**Danio rerio stat1b (Signal transducer and activator of transcription)**

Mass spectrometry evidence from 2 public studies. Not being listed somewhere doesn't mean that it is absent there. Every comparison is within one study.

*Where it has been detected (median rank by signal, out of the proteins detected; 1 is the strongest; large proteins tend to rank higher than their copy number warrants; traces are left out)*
sperm	#1500 of 4700 (1 study)
PAC2 cells	#4400 of 6400 (1 study)

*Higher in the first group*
day 28 (late stationary phase) vs day 4 (early exponential phase), in zebrafish PAC2 embryonic cell line cultured cells: 3.3-fold (n=3)
day 18 (early stationary phase) vs day 7 (mid-exponential phase), in zebrafish PAC2 embryonic cell line cultured cells: 1.8-fold (n=3)